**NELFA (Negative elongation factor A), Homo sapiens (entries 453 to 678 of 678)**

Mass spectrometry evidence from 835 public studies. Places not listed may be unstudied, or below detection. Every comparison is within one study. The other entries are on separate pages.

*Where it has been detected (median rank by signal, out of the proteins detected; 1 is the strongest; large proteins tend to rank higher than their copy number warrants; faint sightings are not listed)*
143B cells; #3000 of 4500 (1 study)
BJ-5ta cells; #3600 of 6400 (1 study)
liver sinusoidal endothelial cells; #3800 of 6800 (1 study)
pericytes; #3700 of 6500 (1 study)
iPSC-derived microglia; #3700 of 6700 (2 studies, 3400 to 4100)
bile duct; #3100 of 4600 (1 study)
lung tumor; #3700 of 6600 (3 studies, 2500 to 4800)
umbilical vein endothelial cells; #3500 of 5900 (3 studies, 3100 to 4000)
kidney cortex; #3600 of 6200 (1 study)
A549-hACE2 cells (Homo sapiens with Severe acute respiratory syndrome coronavirus 2); #3800 of 6700 (1 study)
bronchial epithelial cells (Homo sapiens with Severe acute respiratory syndrome-related coronavirus); #3400 of 5400 (1 study)
cardiac endothelial cells; #4300 of 8400 (1 study)
blood outgrowth endothelial cells; #4300 of 8300 (1 study)
HFFF2 cells (Homo sapiens with Human betaherpesvirus 5); #3900 of 6800 (1 study)
A549-hACE2 cells; #3900 of 6700 (1 study)
pleura; #3500 of 5500 (1 study)
aortic smooth muscle cells; #3400 of 5300 (1 study)
valve interstitial cells; #4100 of 7600 (1 study)
pancreatic tumor; #4300 of 8200 (2 studies, 4100 to 4600)
bronchial epithelial cells (Homo sapiens with Severe acute respiratory syndrome coronavirus 2); #3500 of 5400 (1 study)
intestinal epithelial cell monolayers; #3500 of 5500 (1 study)
kidney tubules; #3400 of 5000 (1 study)
OV231 cells; #4100 of 7200 (1 study)
head and neck squamous cell carcinoma tumor; #4600 of 9200 (1 study)
organotypic epidermis; #4000 of 6700 (1 study)
cardiac organoids; #3500 of 5200 (2 studies, 2600 to 4400)
exocrine pancreas parenchyma; #3700 of 5900 (1 study)
OVSAHO cells; #3500 of 5000 (1 study)
choroid plexus organoids; #3900 of 6300 (1 study)
WM239A cells; #4200 of 7200 (1 study)
placenta barrier model; #4200 of 7200 (1 study)
synovial membrane; #4200 of 7000 (1 study)
monocyte-derived macrophages; #3800 of 5800 (3 studies, 3300 to 4400)
N/TERT-1 keratinocytes; #4200 of 6900 (1 study)
intestinal organoid monolayers (Homo sapiens with microbial community); #4000 of 6300 (1 study)
soleus muscle; #3800 of 5800 (1 study)
iPSC-derived astrocytes (Homo sapiens with JC polyomavirus); #4400 of 7600 (1 study)
HFFF2 cells; #4100 of 6700 (1 study)
synovial fibroblasts; #3900 of 6000 (1 study)
kidney tubular epithelial cells; #4900 of 9200 (1 study)
cholangiocytes; #4400 of 7500 (1 study)
colon goblet cells; #4300 of 6800 (1 study)
bone marrow mesenchymal stromal cells; #4000 of 5800 (1 study)
induced hepatocytes; #4100 of 5900 (1 study)
KCNR cells; #5000 of 8700 (1 study)
MAST109 cells; #5100 of 8700 (1 study)
jejunal enterocytes; #4300 of 6200 (1 study)
Mast97 cells; #5300 of 8700 (1 study)
metastatic pancreatic ductal adenocarcinoma tumor; #4900 of 7000 (1 study)

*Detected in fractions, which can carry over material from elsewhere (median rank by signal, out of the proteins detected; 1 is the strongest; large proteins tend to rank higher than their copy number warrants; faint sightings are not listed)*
fibroblasts, nucleus; #1100 of 6600 (1 study)
fibroblasts, nucleus (Homo sapiens with Murine respirovirus); #1100 of 6600 (1 study)
HEK293F cells, nucleus; #1100 of 5100 (1 study)
Huh7 cells, cytoplasm; #1700 of 5700 (1 study)

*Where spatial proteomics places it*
nucleus; U2OS cells, NCI-H1568 cells, NCI-H1975 cells, NCI-H2009 cells, NCI-H727 cells, Flp-In 293 cells, liver, SGBS adipocytes, SGBS preadipocytes, iNeurons, CFBE41o- cells

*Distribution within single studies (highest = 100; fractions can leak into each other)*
BT-20 cells 100, T47D cells 80, MCF7 cells 80, HCC1419 cells 72, down to MDA-MB-157 cells 42
HCC1599 cells 100, SUM185PE cells 72, HCC1937 cells 55, MDA-MB-453 cells 55, down to MDA-MB-468 cells 46
embryoid bodies 100, induced pluripotent stem cells 86, foreskin fibroblasts 47
NB4 cells 100, EOL-1 cells 94, KG-1a cells 80, Kasumi-1 cells 78, down to PL-21 cells 47
HCT116 cells 100, HEK293T cells 79, U2OS cells 62, RPE1 cells 49
Huh7 cells 100, Hep3B cells 93, HepG2 cells 84, PH5CH hepatocytes 80, down to SNU-387 cells 31
MCF7 cells 100, K562 cells 95, Jurkat cells 89, SK-MEL-2 cells 80, down to A431 cells 49
Panc 10.05 cells 100, MIA PaCa-2 cells 43, HPAC cells 42, SW1990 cells 33, down to AsPC-1 cells 21
Huh7 cells 100, Hep3B cells 93, PH5CM-LTb1 cells 89, PH5CH-LTm cells 85, down to SNU-387 cells 31
fractions of HEK293T cells: whole 100, microsomes 72, SEC61b-positive ER membrane vesicles 43

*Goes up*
surgically resected breast tissue from patients with triple-negative breast cancer | triple-negative breast tumor vs matched adjacent non-tumor tissue | 1.8-fold (n=9)
human BT-549 breast cancer cells vs human MCF-10A breast epithelial cells | BT-549 triple-negative breast cancer cells vs non-tumorigenic MCF-10A cells | 14-fold (n=9)
crude chromatin fraction of human HEK293 cells | heat shock vs control | 4.2-fold (n=3)
crude chromatin fraction of human HEK293 cells | heat shock followed by recovery vs control | 3.2-fold (n=3)
hepatic progenitor cells (day 9 of differentiation) derived from human embryonic stem cells | HNF4A DNA-binding domain deletion vs wild type, at day 9 | 2.5-fold (n=4)
immature hepatocytes (day 16 of differentiation) derived from human embryonic stem cells | HNF4A DNA-binding domain deletion vs wild type, at day 16 | 1.6-fold (n=4)
human induced pluripotent stem cells 201B7 vs human dermal fibroblasts HDF1388 in culture | iPSC 201B7 vs parental dermal fibroblasts | 3.3-fold (n=3)
human induced pluripotent stem cells differentiated into keratinocytes in culture | passage 0 vs day 17 of differentiation | 1.9-fold (n=5)
human K029A melanoma cells | chronic BRAF-inhibitor resistant vs parental, both DMSO-treated | 1.3-fold (n=3)
liver tissue from patients with hepatocellular carcinoma | hepatocellular carcinoma tumor vs adjacent non-tumor tissue | 3.1-fold (n=124)
human MDA-MB-231 breast cancer cells vs human MCF-10A breast epithelial cells | MDA-MB-231 triple-negative breast cancer cells vs non-tumorigenic MCF-10A cells | 16-fold (n=9)
human PaTu-8902 pancreatic cancer cells | 5 uM brequinar (7 days) vs DMSO | 1.4-fold (n=3)

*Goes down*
primary B cells isolated from human peripheral blood and cultured | EBV infection (14 days) vs uninfected | 1.4-fold (n=3)
primary B cells isolated from human peripheral blood and cultured | EBV infection (28 days) vs uninfected | 1.5-fold (n=3)
chronically stimulated human primary CD8+ T cells expanded in culture | TWS119 (7 µmol/L) vs DMSO | 4.7-fold (n=3)
10-week cortical organoids differentiated from human induced pluripotent stem cells vs human induced pluripotent stem cells (UCLiOO017-A-1 line) | cortical organoids (IDMA medium) vs undifferentiated iPSCs | 2.2-fold (n=3)
10-week cortical organoids differentiated from human induced pluripotent stem cells vs human induced pluripotent stem cells (UCLiOO017-A-1 line) | cortical organoids (BrainPhys medium) vs undifferentiated iPSCs | 9.2-fold (n=3)
human CRL-1620 brain cancer cells | Plasmax vs DMEM culture medium | quantified only in DMEM (n=3)
human CRL-1620 brain cancer cells | Plasmax vs EMEM culture medium | quantified only in EMEM (n=3)
human HEK293T cells | cysteine-free medium vs complete medium (24 h) | 1.6-fold (n=4)
human HEK293T cells | MG132 vs DMSO in cysteine-free medium | 1.5-fold (n=4)
human HMC3 microglial cells | narciclasine (24 h) vs DMSO | 1.9-fold (n=3)
human HMC3 microglial cells | Torin2 (24 h) vs DMSO | 1.9-fold (n=3)
human HT-1080 fibrosarcoma cells | miR-940 overexpression vs control pre-miR transfection | 2.7-fold (n=4)
human hTERT RPE-1 retinal pigment epithelial cells | ionizing radiation-induced senescence vs proliferating cells | 2.2-fold (n=4)
induced hepatocytes differentiated from human iPSCs in culture vs human induced pluripotent stem cells | induced hepatocytes vs iPSCs, both control | 1.5-fold (n=5)
human hiPSC-derived Ngn2-induced neurons vs human hiPSCs | Ngn2-induced neurons (18 days) vs hiPSCs | 2.2-fold (n=2)
day-12 induced neurons derived from human H9 embryonic stem cells | ATG12 knockout vs wild type | 1.4-fold (n=3)
human iPSC-derived NGN2-induced glial-free excitatory neurons (igNeurons) differentiated from iPSCs | 9 days of differentiation vs undifferentiated iPSCs | 2.1-fold (n=3)
human iPSC-derived NGN2-induced glial-free excitatory neurons (igNeurons) differentiated from iPSCs | day 40 neurons vs undifferentiated iPSCs | quantified only in iPSC day 0 (n=3)
human iPSC-derived cells carrying doxycycline-inducible NGN2, cultured feeder-free | day 7 of neuronal induction vs undifferentiated iPSCs | 1.7-fold (n=3)
decellularized extracellular matrix deposited by iPSC-derived cardiac fibroblasts | pro-fibrotic conditions (no bFGF, higher seeding density) vs control (bFGF) | 1.9-fold (n=3)
human induced pluripotent stem cells differentiated into keratinocytes in culture | day 17 of differentiation vs day 0 | 2.2-fold (n=5)
human KOLF2.1J iPSCs differentiated into neurons in culture | day 7 of neuronal differentiation vs undifferentiated iPSCs | 1.6-fold (n=5)
human KOLF2.1J iPSCs differentiated into neurons in culture | day 10 of neuronal differentiation vs undifferentiated iPSCs | 1.6-fold (n=5)
human KOLF2.1J iPSCs differentiated into neurons in culture | day 14 of neuronal differentiation vs undifferentiated iPSCs | 2-fold (n=5)
human KOLF2.1J iPSCs differentiated into neurons in culture | day 21 of neuronal differentiation vs undifferentiated iPSCs | 2.4-fold (n=5)
human KOLF2.1J iPSCs differentiated into neurons in culture | day 28 of neuronal differentiation vs undifferentiated iPSCs | 2.7-fold (n=5)
human NGN3-inducible iPSC-derived neurons (NGN3m line) differentiated in culture | day 5 vs day 0 of doxycycline-induced NGN3 differentiation | 1.9-fold (n=3)
human NGN3-inducible iPSC-derived neurons (NGN3m line) differentiated in culture | day 5 vs day 3 of doxycycline-induced NGN3 differentiation | 1.5-fold (n=3)
human Ff-I01 iPSCs differentiated into hepatocyte-like cells in 2D culture | day 13 of differentiation vs day 0 iPSCs | 1.4-fold (n=3)
human Ff-I01 iPSCs differentiated into hepatocyte-like cells in 2D culture | day 17 of differentiation vs day 0 iPSCs | 2.1-fold (n=2)
human Ff-I01 iPSCs differentiated into hepatocyte-like cells in 2D culture | day 21 of differentiation vs day 0 iPSCs | 2-fold (n=3)
NP-40-soluble proteins of human K562 cells | heat shock (0 h recovery) vs mock shock | 1.9-fold (n=3)
NP-40-soluble proteins of human K562 cells | heat shock (1 h recovery) vs mock shock | 1.6-fold (n=3)
NP-40-soluble proteins of human K562 cells | heat shock (2 h recovery) vs mock shock | 1.5-fold (n=3)
NP-40-soluble proteins of human K562 cells | heat shock (3 h recovery) vs mock shock | 1.5-fold (n=3)
human LUHMES cells differentiated towards neurons in culture | day 15 of differentiation vs day 0, wild type | 1.6-fold (n=3)
monocyte-derived myeloid cells from healthy human blood donors vs monocytes from healthy human blood donors | M2 macrophages vs monocytes | 1.9-fold (n=3)
human MCF-7 breast cancer cells FACS-sorted from 3D spheroids | co-culture with neural progenitor cells vs spheroids alone | 1.3-fold (n=4)
human MDA-MB-231 breast cancer cells | palbociclib (7 days) vs DMSO, in serum-containing medium | 1.6-fold (n=2)
human MDA-MB-231 breast cancer cells | palbociclib (7 days) vs DMSO, serum-free medium for the last 24 h | 1.7-fold (n=3)
human MDA-MB-435 cells | CPYPP (10 µM, 24 h) vs untreated | 2.7-fold (n=2)
primary human myotubes differentiated in culture from skeletal muscle myoblasts in serum-free medium | day 10 vs day 1 of differentiation, with IGF1 | 2.2-fold (n=4)
pancreatic cells differentiated in vitro from human embryonic stem cell line HUES8 | day 59 duct-like organoids vs day 13 pancreatic progenitors | 1.4-fold (n=3)
human ReNcell neural stem cells differentiated into neurons | day 8 vs day 0 of neuronal induction, 2D culture | 1.4-fold (n=2)
human ReNcell neural stem cells differentiated into neurons | day 18 vs day 0 of neuronal induction, 2D culture | 1.7-fold (n=2)
human RPE1 cells arrested in G1 with palbociclib | palbociclib 6 days vs 2 days | 1.3-fold (n=3)
human RPE1 cells arrested in G1 with palbociclib | palbociclib alone (enlarged) vs palbociclib plus Torin1 for 6 days | 1.5-fold (n=3)
human RPE1 cells arrested in G1 with palbociclib | enlarged cells vs contact-inhibited cells, both in palbociclib for 6 days | 1.4-fold (n=3)
human SH-SY5Y neuroblastoma cells | retinoic acid (7 days) vs vehicle | 2.6-fold (n=3)
human SW620 colorectal cancer cells | oxaliplatin vs untreated, both with OGT knockdown | quantified only in siOGT (n=3)
human WI-38 fibroblast cells | aging vs control | 1.8-fold

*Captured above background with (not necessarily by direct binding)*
RIME pull-downs from human 42D enzalutamide-resistant prostate cancer cells | ARNTL pull-down vs IgG, enzalutamide-resistant 42D cells | 3.5-fold (n=4)
streptavidin pull-downs of biotinylated proteins from human AD-293 cells transiently expressing BirA* fusions, grown with biotin | BirA*-TLK2 pull-down vs BirA* alone | 3.2-fold (n=9)
streptavidin pull-downs of biotinylated proteins from fixed human cultured cells | XIST RNA FISH+ labeling vs control | 2.7-fold (n=3)
streptavidin BioID pull-downs from human HEK293 T-REx Flp-In cells | BirA*-CAPAM pull-down vs BirA* alone | 3.8-fold (n=3)
streptavidin BioID pull-downs from human HEK293 T-REx Flp-In cells | BirA*-CAPAM pull-down vs NLS-BirA* | 4.3-fold (n=3)
chromatin immunoprecipitates from doxycycline-induced human H9-TCF7L1 embryonic stem cells | anti-FLAG (FLAG-TCF7L1) pull-down vs IgG control | 5.9-fold (n=3)
anti-HA pull-downs from formaldehyde-crosslinked human HAP1 cells | SRBD1-HA pull-down vs parental cells without HA tag | 2.6-fold (n=4)
streptavidin pull-downs of biotinylated proteins from human HEK293 Flp-In T-REx cells expressing FLAG-TurboID constructs | full-length RNPS1-TurboID vs NLS-TurboID control | quantified only in RNPS1 full-length (n=4)
streptavidin pull-downs of biotinylated proteins from human HEK293 Flp-In T-REx cells expressing Myc-UltraID constructs | full-length RNPS1-UltraID vs NLS-UltraID control | quantified only in RNPS1 full-length (n=4)
streptavidin pull-downs from human HEK293 cells | BirA*Flag-tLT330 pull-down vs BirA*Flag alone | 3.3-fold (n=3)
streptavidin pull-downs from human HEK293 cells | tLT330-BirA*Flag pull-down vs BirA*Flag alone | 4.3-fold (n=3)
streptavidin pull-downs of biotinylated proteins from live human HEK293T cells expressing APEX2 constructs | APEX2-lamin A fusion vs free APEX2 | 2.2-fold (n=4)
RNA-binding protein pull-downs from human Jurkat T cells co-incubated with EVs from RBE cells | EV RNA-tagged pull-down vs control, 1 h co-incubation | 2.4-fold (n=3)
RIME pull-downs from human LNCaP prostate cancer cells | ARNTL pull-down vs IgG, cells in FBS | quantified only in ARNTL FBS (n=4)
RIME pull-downs from human LNCaP prostate cancer cells | ARNTL pull-down vs IgG, cells treated with enzalutamide for 48 h | 2-fold (n=4)
anti-Flag BAR pull-downs from human MCF7-Tet-Off cells with inducible ERα-Flag | ERα-Flag BAR without doxycycline vs with doxycycline (ERα-Flag silenced) | 5.1-fold (n=3)
BAR pull-downs from human MCF7 cells | ERα BAR vs no-primary-antibody control | 7.4-fold (n=3)
RIME pull-downs from human MCF7 cells | anti-ER pull-down vs rabbit IgG, both DMSO-treated | 2.4-fold (n=4)
neutravidin pull-downs of biotinylated proteins from human NB4 cells expressing BirA ligase | C/EBPα p42-BirA vs BirA alone | 3.5-fold (n=8)
streptavidin pull-downs of biotinylated proteins from human RKO cells expressing TurboID-TRIM52 vs streptavidin pull-downs of biotinylated proteins from human RKO cells expressing TurboID-EGFP | TurboID-TRIM52 pull-down vs TurboID-EGFP pull-down, both untreated | 2.1-fold (n=3)
StcE E447D mucin pull-downs from human SK-BR-3 breast cancer cell lysate vs human SK-BR-3 breast cancer cell lysate | StcE E447D pull-down vs unenriched lysate | 19-fold (n=3)
immunoprecipitates from human TEX cells | anti-CDK8 pull-down vs control IgG | quantified only in CDK8 DMSO (n=3)
nucleic acid affinity pull-downs from lysates of human THP-1 cells | 5' cap0 ssRNA vs 5' hydroxyl ssRNA | quantified only in ssRNA-CAP0 (n=3)
streptavidin pull-downs from human U2OS cell lines stably expressing TurboID constructs | TurboID-PML wild type vs TurboID alone, both with arsenic trioxide | 3.4-fold (n=3)
anti-HA pull-downs of the chromatin fraction from human U2OS SPT6-AID cells | HA-RPB3 pull-down vs untagged control pull-down | quantified only in HA-RPB3 control (n=3)
streptavidin pull-downs from human U2OS Flp-In T-REx cells expressing TurboID fusions, induced with tetracycline for 24 h | TurboID-TAp53β pull-down vs TurboID alone | 5.6-fold (n=3)
streptavidin pull-downs from human U2OS Flp-In T-REx cells expressing TurboID fusions, induced with tetracycline for 24 h | TurboID-TAp53γ pull-down vs TurboID alone | 3-fold (n=3)
streptavidin pull-downs from human U2OS Flp-In T-REx cells expressing TurboID fusions, induced with tetracycline for 24 h | TurboID-Δ133p53α pull-down vs TurboID alone | 3.9-fold (n=3)
streptavidin pull-downs from human U2OS Flp-In T-REx cells expressing TurboID fusions, induced with tetracycline for 24 h | TurboID-Δ133p53β pull-down vs TurboID alone | 2.9-fold (n=3)
streptavidin pull-downs from human U2OS Flp-In T-REx cells expressing TurboID fusions, induced with tetracycline for 24 h | TurboID-Δ40p53α pull-down vs TurboID alone | 11-fold (n=3)
RIME chromatin pull-downs from human VCaP cells | SUMO2/3 pull-down vs IgG control pull-down, vehicle-treated | quantified only in SUMO DMSO vehicle (n=3)

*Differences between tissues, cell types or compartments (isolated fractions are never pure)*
cortical brain tissue of healthy adult humans | isolated cerebral vessels vs bulk cortical tissue | 3.8-fold higher (n=4)
Homo sapiens | fibroblasts vs iPSCs | 1.8-fold lower (n=3)
Homo sapiens HEK293F cells | nuclear fraction vs cytoplasmic fraction | 6.1-fold higher (n=4)
human HEK293T cells expressing cleavable epitope-tagged SEC61b | microsomes vs cell lysate | 1.4-fold lower (n=3)
Homo sapiens | HT-29 cells vs iPSCs | 1.6-fold higher (n=3)
Homo sapiens iPSC-derived cortical neurons | neurites vs somata, wild-type ZNF804A | 3.3-fold lower (n=5)
extracellular vesicles from conditioned medium of human Jurkat cells | 100,000 g pellet vs 10,000 g pellet | 2.1-fold lower (n=3)
sorted cells of the IDH1-mutant astrocytoma-derived line LGG275 after growth factor withdrawal | CD44-negative GLAST-negative oligodendrocyte-like cells vs CD44-positive GLAST-positive astrocyte-like cells | 1.8-fold higher (n=3)
Homo sapiens | PC3 vs 22RV1 cells, both vehicle controls in full medium | 2.3-fold lower (n=2)

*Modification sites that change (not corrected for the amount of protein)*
K255 acetylation (Q9H3P2): human JJN3 multiple myeloma cells | KANSL2 knockout vs wild type | 1.8-fold higher (n=4)
S225 phosphorylation (Q9H3P2): human PANC-1 pancreatic carcinoma cells | vvDD-IL2 vaccinia virus infection vs mock | 1.3-fold lower (n=4)
S225 phosphorylation (Q9H3P2): human RPE1 epithelial cells | DYRK1B-SFB overexpression (doxycycline, 36 h) vs DYRK1B control line | 1.4-fold lower (n=2)
S230 and/or T239 phosphorylation (Q9H3P2): human U251 glioblastoma cells | 10 µM ALGERNON (72 h) vs untreated | 1.8-fold higher (n=4)
S233 phosphorylation (Q9H3P2): human A549-ACE2 cells | SARS-CoV-2 infection (24 h) vs mock | 1.6-fold higher (n=3)
S233 phosphorylation (Q9H3P2): human cardiac myocytes (HCM) in culture | 10% serum (10 min) vs untreated | 1.6-fold higher (n=4)
S233 phosphorylation (Q9H3P2): human HCT116 cells | Salmonella infection (30 min) vs uninfected | 1.6-fold higher (n=3)
S233 phosphorylation (Q9H3P2): human ML-1 cells | 10% serum (10 min) vs untreated | 2.1-fold higher (n=4)
S233 phosphorylation (Q9H3P2): human retinal pigment epithelial cells | USP7 inhibitor (4 h) vs untreated | 1.4-fold higher (n=2)
S233 phosphorylation (Q9H3P2): human RPE-1 retinal pigment epithelial cells | DYRK1A(WT)-SFB overexpression vs parental | 1.6-fold lower (n=4)
S233 phosphorylation (Q9H3P2): human RPE-1 retinal pigment epithelial cells | kinase-dead DYRK1A(K188R)-SFB vs wild-type DYRK1A-SFB overexpression | 1.6-fold higher (n=4)
S233 phosphorylation (Q9H3P2): human SW-480 colorectal adenocarcinoma cells | LB-100 (4 µM, 12 h) vs untreated | 2.5-fold higher (n=4)
S233 phosphorylation (Q9H3P2): human WTC11 induced pluripotent stem cells in pluripotency medium | hypertonic shock for 5 min vs untreated control | 4.7-fold higher (n=4)
S360 phosphorylation (Q9H3P2): human NCI-H358 lung cancer cells | MRTX1257 (24 h) vs DMSO | 1.3-fold higher (n=4)
S363 phosphorylation (Q9H3P2): human BL-2 Burkitt lymphoma cells | 30 min anti-IgM stimulation vs unstimulated, both with DMSO solvent | 1.6-fold higher (n=2)
S363 phosphorylation (Q9H3P2): human cardiac myocytes (HCM) in culture | 10% serum (10 min) vs untreated | 1.8-fold higher (n=4)
S363 phosphorylation (Q9H3P2): human NCI-H358 lung cancer cells | MRTX1257 (24 h) vs DMSO | 1.4-fold higher (n=4)
S363 phosphorylation (Q9H3P2): human HMEC-1 microvascular endothelial cells | calcium ionophore-derived EVs (30 min) vs PBS | 1.7-fold lower (n=3)
S363 phosphorylation (Q9H3P2): human retinal pigment epithelial cells | USP7 inhibitor (2 h) vs untreated | 2.3-fold higher (n=3)
S363 phosphorylation (Q9H3P2): human retinal pigment epithelial cells | USP7 inhibitor (4 h) vs untreated | 2.1-fold higher (n=2)
S363 phosphorylation (Q9H3P2): human retinal pigment epithelial cells | okadaic acid vs untreated | 2.5-fold higher (n=3)
S363 phosphorylation (Q9H3P2): human SW-480 colorectal adenocarcinoma cells | LB-100 (4 µM, 12 h) vs untreated | 1.5-fold higher (n=4)
T157 phosphorylation (Q9H3P2): human RPE-1 retinal pigment epithelial cells | DYRK1A(WT)-SFB overexpression vs parental | 2.2-fold lower (n=4)
T157 phosphorylation (Q9H3P2): human RPE-1 retinal pigment epithelial cells | kinase-dead DYRK1A(K188R)-SFB vs wild-type DYRK1A-SFB overexpression | 1.8-fold higher (n=4)
T227 phosphorylation (Q9H3P2): human HaCaT cells | 10% serum (10 min) vs untreated | 18-fold higher (n=4)
T235 phosphorylation (Q9H3P2): human HaCaT cells | 10% serum (10 min) vs untreated | 24-fold higher (n=4)
T239 phosphorylation (Q9H3P2): human DLD-1 cells | 10% serum (10 min) vs untreated | 9.1-fold lower (n=4)
T277 phosphorylation (Q9H3P2): human A549 cells | HBSS starvation (1 h) vs fed DMEM | 2.5-fold higher (n=6)
T277 phosphorylation (Q9H3P2): human A549-ACE2 cells | SARS-CoV-2 infection (24 h) vs mock | 2-fold higher (n=3)
T277 phosphorylation (Q9H3P2): human BL-2 Burkitt lymphoma cells | 30 min anti-IgM stimulation vs unstimulated, both with DMSO solvent | 4.8-fold higher (n=2)
T277 phosphorylation (Q9H3P2): human BT-474 cells | 10% serum (10 min) vs untreated | 8.2-fold higher (n=4)
T277 phosphorylation (Q9H3P2): human cardiac myocytes (HCM) in culture | 10% serum (10 min) vs untreated | 7.8-fold higher (n=4)
T277 phosphorylation (Q9H3P2): human DLD-1 cells | 10% serum (10 min) vs untreated | 14-fold higher (n=4)
T277 phosphorylation (Q9H3P2): human NCI-H358 lung cancer cells | MRTX1257 (24 h) vs DMSO | 1.6-fold lower (n=4)
T277 phosphorylation (Q9H3P2): human HaCaT cells | 10% serum (10 min) vs untreated | 14-fold higher (n=4)
T277 phosphorylation (Q9H3P2): human HCT116 cells | Salmonella infection (30 min) vs uninfected | 5.5-fold higher (n=3)
T277 phosphorylation (Q9H3P2): human HCT116 cells | Salmonella infection (2 h) vs uninfected | 2.8-fold higher (n=3)
T277 phosphorylation (Q9H3P2): human HCT116 cells | Salmonella infection for 2 h vs 30 min | 2-fold lower (n=3)
T277 phosphorylation (Q9H3P2): human MCF-7 breast cancer cells | FGF4 (1 h) vs untreated | 19-fold higher (n=3)
T277 phosphorylation (Q9H3P2): human MCF7 breast cancer cells | tamoxifen-resistant (TAMR) vs parental, both serum-starved and unstimulated | 13-fold higher (n=3)
T277 phosphorylation (Q9H3P2): human MCF7 breast cancer cells | EGF 5 nM (10 min) vs unstimulated in parental cells | 36-fold higher (n=3)
T277 phosphorylation (Q9H3P2): human MCF7 breast cancer cells | EGF 5 nM (10 min) vs unstimulated in LTED cells | 23-fold higher (n=3)
T277 phosphorylation (Q9H3P2): human MCF7 breast cancer cells | EGF 5 nM (10 min) vs unstimulated in TAMR cells | 9.1-fold higher (n=3)
T277 phosphorylation (Q9H3P2): human MIA PaCa-2 pancreatic cancer cells | MRTX1257 (24 h) vs DMSO | 1.3-fold lower (n=4)
T277 phosphorylation (Q9H3P2): human MIA PaCa-2 cells | 10% serum (10 min) vs untreated | 2.8-fold higher (n=4)
T277 phosphorylation (Q9H3P2): human ML-1 cells | 10% serum (10 min) vs untreated | 11-fold higher (n=4)
T277 phosphorylation (Q9H3P2): human PANC-1 pancreatic carcinoma cells | vvDD-IL2 vaccinia virus infection vs mock | 1.6-fold higher (n=4)
T277 phosphorylation (Q9H3P2): human SH-SY5Y neuroblastoma cells, serum-starved for 4 h | insulin (10 nM, 15 min) vs unstimulated | 3.1-fold higher (n=5)
T277 phosphorylation (Q9H3P2): human SH-SY5Y neuroblastoma cells, serum-starved for 4 h | IGF-1 (10 nM, 15 min) vs unstimulated | 3.1-fold higher (n=6)
T277 phosphorylation (Q9H3P2): human SH-SY5Y neuroblastoma cells, serum-starved for 4 h | 1Ins analog (10 nM, 15 min) vs unstimulated | 3.9-fold higher (n=6)
T277 phosphorylation (Q9H3P2): human skin-derived mast cells cultured from skin | SCF (8 min) vs untreated | 14-fold higher (n=3)
T277 phosphorylation (Q9H3P2): human skin-derived mast cells cultured from skin | SCF (30 min) vs untreated | 16-fold higher (n=3)
T277 phosphorylation (Q9H3P2): human skin-derived mast cells cultured from foreskin tissue | SCF (8 min) vs untreated | 14-fold higher (n=3)
T277 phosphorylation (Q9H3P2): human skin-derived mast cells cultured from foreskin tissue | SCF (30 min) vs untreated | 16-fold higher (n=3)
T277 phosphorylation (Q9H3P2): human SU-DHL-4 cells | additional 10% serum (10 min) vs untreated | 3.6-fold higher (n=4)
T297 phosphorylation (Q9H3P2): human DLD-1 cells | 10% serum (10 min) vs untreated | 4.7-fold higher (n=4)
T297 phosphorylation (Q9H3P2): human ML-1 cells | 10% serum (10 min) vs untreated | 3.7-fold higher (n=4)
T365 phosphorylation (Q9H3P2): human pluripotent stem cells differentiating into cerebral organoids | 4 days vs 0 min of differentiation | 1.3-fold higher (n=4)
T365 phosphorylation (Q9H3P2): human pluripotent stem cells differentiating into cerebral organoids | 8 days vs 0 min of differentiation | 1.5-fold higher (n=4)